== Proteins co-immunoprecipitated with wild-type IL-12alpha from transfected human cells after UV irradiation, compared with empty-vector controls ==

Human cells were transfected with the IL-12 alpha subunit (p35) or with an empty vector, UV-irradiated, and IL-12alpha was immunoprecipitated. On its own, IL-12alpha stays in the endoplasmic reticulum in an incompletely folded state until it pairs with its beta partner (p40) to form the secreted cytokine IL-12, so it is held by ER chaperones. The wild-type construct has no photo-crosslinking amino acid, so what co-purifies mainly reflects ordinary non-covalent binding.

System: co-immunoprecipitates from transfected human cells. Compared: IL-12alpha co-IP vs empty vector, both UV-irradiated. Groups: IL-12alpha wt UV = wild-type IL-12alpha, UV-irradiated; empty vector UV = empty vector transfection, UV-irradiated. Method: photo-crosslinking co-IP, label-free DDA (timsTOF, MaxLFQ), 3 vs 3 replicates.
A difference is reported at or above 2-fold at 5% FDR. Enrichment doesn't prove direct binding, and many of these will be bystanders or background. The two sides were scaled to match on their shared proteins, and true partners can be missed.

Of 1295 proteins compared, 169 were enriched.

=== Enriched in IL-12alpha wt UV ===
gene name	description	factor	consistent replicates
IL12A	Interleukin-12 subunit alpha	56000x	2/2
CANX	Calnexin	1100x	2/2
MIA3	Transport and Golgi organization protein 1 homolog	200x	3/3
RANBP9	Ran-binding protein 9	200x	2/2
PRKCSH	Glucosidase 2 subunit beta	180x	2/2
PDIA3	Protein disulfide-isomerase A3	160x	3/3
MKLN1	Muskelin	110x	2/2
SQSTM1	Sequestosome-1	100x	2/2
CALR	Calreticulin	93x	2/2
YPEL5	Protein yippee-like 5	93x	2/2
PDIA4	Protein disulfide-isomerase A4	84x	3/3
HLA-C	HLA class I histocompatibility antigen, C alpha chain	60x	3/3
P4HB	Protein disulfide-isomerase	57x	3/3
LAMC1	Laminin subunit gamma-1	50x	2/2
UGGT1	UDP-glucose:glycoprotein glucosyltransferase 1	41x	3/3
GID8	Glucose-induced degradation protein 8 homolog	35x	2/2
UGGT2	UDP-glucose:glycoprotein glucosyltransferase 2	33x	3/3
UBR2	E3 ubiquitin-protein ligase UBR2	31x	2/2
MAEA	E3 ubiquitin-protein transferase MAEA	26x	3/3
WDR26	WD repeat-containing protein 26	26x	2/2
HSPA5	Endoplasmic reticulum chaperone BiP	25x	3/3
DNAJB11	DnaJ homolog subfamily B member 11	24x	2/2
PON2	Serum paraoxonase/arylesterase 2	16x	2/2
HSPA4L	Heat shock 70 kDa protein 4L	16x	2/2
GANAB	Neutral alpha-glucosidase AB	15x	3/3
OS9	Protein OS-9	14x	2/2
GLA	Alpha-galactosidase A	13x	2/2
PLOD3	Multifunctional procollagen lysine hydroxylase and glycosyltransferase LH3	12x	2/2
LMAN1	Protein ERGIC-53	12x	2/2
TPP2	Tripeptidyl-peptidase 2	12x	3/3
ARPC4	Actin-related protein 2/3 complex subunit 4	11x	3/3
ACTG1	Actin, cytoplasmic 2	11x	2/2
TMED10	Transmembrane emp24 domain-containing protein 10	10x	3/3
TMOD3	Tropomodulin-3	9.6x	2/2
SELENOF	Selenoprotein F	9.2x	2/2
NGLY1	Peptide-N(4)-(N-acetyl-beta-glucosaminyl)asparagine amidase	9.2x	3/3
WDR77	Methylosome protein WDR77	8.8x	3/3
RCN2	Reticulocalbin-2	8.8x	2/2
PCSK6	Proprotein convertase subtilisin/kexin type 6	8.4x	2/2
CCT8	T-complex protein 1 subunit theta	8.1x	3/3
ACTB	Actin, cytoplasmic 1	7.9x	3/3
PTK7	Inactive tyrosine-protein kinase 7	7.8x	2/2
MOB2	MOB kinase activator 2	7.6x	3/3
TFRC	Transferrin receptor protein 1	6.8x	3/3
SNRPG/SNRPGP15	Small nuclear ribonucleoprotein G	6.5x	3/3
C3	Complement C3	6.5x	2/2
CCT2	T-complex protein 1 subunit beta	6.4x	3/3
ACTN4	Alpha-actinin-4	6.4x	3/3
CCT7	T-complex protein 1 subunit eta	6.3x	3/3
CKAP4	Cytoskeleton-associated protein 4	6.2x	3/3
CLNS1A	Methylosome subunit pICln	6x	3/3
SUN1	SUN domain-containing protein 1	5.9x	3/3
NPEPPS	Puromycin-sensitive aminopeptidase	5.8x	3/3
SPTBN1	Spectrin beta chain, non-erythrocytic 1	5.5x	3/3
HSP90B1	Endoplasmin	5.4x	3/3
PDIA6	Protein disulfide-isomerase A6	5.4x	3/3
CEP70	Centrosomal protein of 70 kDa	5.2x	3/3
JUP	Junction plakoglobin	5.2x	3/3
BLOC1S2	Biogenesis of lysosome-related organelles complex 1 subunit 2	5.2x	3/3
SNRPD2	Small nuclear ribonucleoprotein Sm D2	5.2x	3/3
VCP	Transitional endoplasmic reticulum ATPase	5.1x	3/3
HYOU1	Hypoxia up-regulated protein 1	5.1x	3/3
EIF2AK3	Eukaryotic translation initiation factor 2-alpha kinase 3	4.9x	3/3
BOLA2	BolA-like protein 2	4.9x	3/3
EEF1E1	Eukaryotic translation elongation factor 1 epsilon-1	4.6x	3/3
IGF2R	Cation-independent mannose-6-phosphate receptor	4.5x	3/3
SPTAN1	Spectrin alpha chain, non-erythrocytic 1	4.4x	3/3
EIF4B	Eukaryotic translation initiation factor 4B	4.4x	3/3
MYO5B	Unconventional myosin-Vb	4.4x	3/3
TMEM263	Transmembrane protein 263	4.3x	3/3
CAPZA1	F-actin-capping protein subunit alpha-1	4.3x	2/2
QPCTL	Glutaminyl-peptide cyclotransferase-like protein	4.2x	3/3
PRMT5	Protein arginine N-methyltransferase 5	4.2x	3/3
ARPC2	Actin-related protein 2/3 complex subunit 2	4.2x	3/3
PCGF6	Polycomb group RING finger protein 6	3.9x	3/3
TOR3A	Torsin-3A	3.9x	3/3
PPM1B	Protein phosphatase 1B	3.9x	3/3
SNRPF	Small nuclear ribonucleoprotein F	3.8x	3/3
CRKL	Crk-like protein	3.8x	3/3
CCDC88A	Girdin	3.8x	3/3
SNRPE	Small nuclear ribonucleoprotein E	3.8x	3/3
PIP5K1C	Phosphatidylinositol 4-phosphate 5-kinase type-1 gamma	3.7x	3/3
PLS3	Plastin-3	3.7x	3/3
COPRS	Coordinator of PRMT5 and differentiation stimulator	3.7x	3/3
STK38L	Serine/threonine-protein kinase 38-like	3.6x	3/3
SNRPD3	Small nuclear ribonucleoprotein Sm D3	3.6x	3/3
CAPZB	F-actin-capping protein subunit beta	3.6x	3/3
CAP2	Adenylyl cyclase-associated protein 2	3.5x	3/3
DPY19L1	Protein C-mannosyl-transferase DPY19L1	3.5x	3/3
BLM	RecQ-like DNA helicase BLM	3.5x	3/3
NSF	Vesicle-fusing ATPase	3.5x	3/3
SPIN1	Spindlin-1	3.4x	3/3
ERH	Enhancer of rudimentary homolog	3.4x	3/3
PSMD4	26S proteasome non-ATPase regulatory subunit 4	3.4x	3/3
AP3B2	AP-3 complex subunit beta-2	3.4x	3/3
BCLAF1	Bcl-2-associated transcription factor 1	3.4x	3/3
RIOK1	Serine/threonine-protein kinase RIO1	3.4x	3/3
MTPN	Myotrophin	3.4x	3/3
SCYL2	SCY1-like protein 2	3.4x	3/3
PRDX1	Peroxiredoxin-1	3.4x	3/3
SLAIN2	SLAIN motif-containing protein 2	3.3x	3/3
MOB1A/MOB1B	MOB kinase activator 1A	3.3x	3/3
MGA	MAX gene-associated protein	3.3x	3/3
CCT3	T-complex protein 1 subunit gamma	3.3x	3/3
HUNK	Hormonally up-regulated neu tumor-associated kinase	3.3x	3/3
STK38	Serine/threonine-protein kinase 38	3.3x	3/3
TACC3	Transforming acidic coiled-coil-containing protein 3	3.3x	2/2
TRAF4	TNF receptor-associated factor 4	3.3x	3/3
PPHLN1	Periphilin-1	3.2x	3/3
TRIM21	E3 ubiquitin-protein ligase TRIM21	3.2x	3/3
EIF3L	Eukaryotic translation initiation factor 3 subunit L	3.2x	3/3
EEF1D	Elongation factor 1-delta	3.2x	3/3
PPIA	Peptidyl-prolyl cis-trans isomerase A	3.2x	3/3
SBF1	Myotubularin-related protein 5	3.1x	3/3
TXNDC5	Thioredoxin domain-containing protein 5	3.1x	3/3
IVNS1ABP	Influenza virus NS1A-binding protein	3.1x	3/3
AIMP1	Aminoacyl tRNA synthase complex-interacting multifunctional protein 1	3.1x	3/3
PRMT1	Protein arginine N-methyltransferase 1	3.1x	3/3
IPO8	Importin-8	3x	3/3
THRAP3	Thyroid hormone receptor-associated protein 3	3x	3/3
DOCK4	Dedicator of cytokinesis protein 4	3x	3/3
KLC1	Kinesin light chain 1	3x	3/3
EIF3E	Eukaryotic translation initiation factor 3 subunit E	3x	3/3
RBM10	RNA-binding protein 10	3x	3/3
RPL19	Large ribosomal subunit protein eL19	3x	3/3
TXN	Thioredoxin	2.9x	3/3
MACF1	Microtubule-actin cross-linking factor 1, isoforms 1/2/3/4/5	2.9x	3/3
TMTC3	Protein O-mannosyl-transferase TMTC3	2.9x	3/3
SNAPIN	SNARE-associated protein Snapin	2.9x	3/3
RADIL	Ras-associating and dilute domain-containing protein	2.9x	3/3
STAT3	Signal transducer and activator of transcription 3	2.9x	3/3
EIF3K	Eukaryotic translation initiation factor 3 subunit K	2.8x	3/3
PFKFB2	6-phosphofructo-2-kinase/fructose-2,6-bisphosphatase 2	2.8x	3/3
OBI1	ORC ubiquitin ligase 1	2.8x	3/3
CAP1	Adenylyl cyclase-associated protein 1	2.8x	3/3
EEF1G	Elongation factor 1-gamma	2.7x	3/3
TAF4	Transcription initiation factor TFIID subunit 4	2.7x	3/3
PFKFB3	6-phosphofructo-2-kinase/fructose-2,6-bisphosphatase 3	2.7x	3/3
SATB2	DNA-binding protein SATB2	2.7x	3/3
EIF3A	Eukaryotic translation initiation factor 3 subunit A	2.7x	3/3
OGT	UDP-N-acetylglucosamine--peptide N-acetylglucosaminyltransferase 110 kDa subunit	2.7x	3/3
FLNA	Filamin-A	2.7x	3/3
NXF1	Nuclear RNA export factor 1	2.7x	3/3
IARS1	Isoleucine--tRNA ligase, cytoplasmic	2.6x	3/3
RIF1	Telomere-associated protein RIF1	2.6x	3/3
LAP3	Cytosol aminopeptidase	2.6x	3/3
AIMP2	Aminoacyl tRNA synthase complex-interacting multifunctional protein 2	2.6x	3/3
MED23	Mediator of RNA polymerase II transcription subunit 23	2.6x	3/3
FASN	Fatty acid synthase	2.5x	3/3
CCT6A	T-complex protein 1 subunit zeta	2.5x	3/3
PRDX6	Peroxiredoxin-6	2.5x	3/3
NAPA	Alpha-soluble NSF attachment protein	2.5x	3/3
TXNDC12	Thioredoxin domain-containing protein 12	2.5x	3/3
WDR5	WD repeat-containing protein 5	2.5x	3/3
PAICS	Bifunctional phosphoribosylaminoimidazole carboxylase/phosphoribosylaminoimidazole succinocarboxamide synthetase	2.5x	3/3
ZBTB24	Zinc finger and BTB domain-containing protein 24	2.5x	3/3
PRDX3	Thioredoxin-dependent peroxide reductase, mitochondrial	2.5x	3/3
NXT1	NTF2-related export protein 1	2.4x	3/3
CLTC	Clathrin heavy chain 1	2.4x	3/3
MARS1	Methionine--tRNA ligase, cytoplasmic	2.4x	3/3
SEL1L	Protein sel-1 homolog 1	2.4x	3/3
EIF3B	Eukaryotic translation initiation factor 3 subunit B	2.4x	3/3
L3MBTL2	Lethal(3)malignant brain tumor-like protein 2	2.3x	3/3
ROCK1	Rho-associated protein kinase 1	2.3x	3/3
HSPA9	Stress-70 protein, mitochondrial	2.2x	3/3
RNGTT	mRNA-capping enzyme	2.2x	3/3
QARS1	Glutamine--tRNA ligase	2.2x	3/3
RARS1	Arginine--tRNA ligase, cytoplasmic	2.2x	3/3
EPRS1	Bifunctional glutamate/proline--tRNA ligase	2.2x	3/3

Besides the bait, the most enriched proteins are the ER glycoprotein-folding machinery: the calnexin/calreticulin cycle (CANX, CALR, UGGT1, UGGT2, GANAB, PRKCSH), the disulfide isomerases PDIA3, PDIA4 and P4HB, and BiP with its cochaperone DNAJB11. Several subunits of the cytosolic CTLH/GID E3 ubiquitin ligase complex (RANBP9, MKLN1, YPEL5, GID8, MAEA, WDR26) also co-purify, as do SQSTM1 and UBR2, which may point to degradation of the unassembled subunit. The values show enrichment over a mock pull-down and say nothing about how abundant these proteins are in the cell.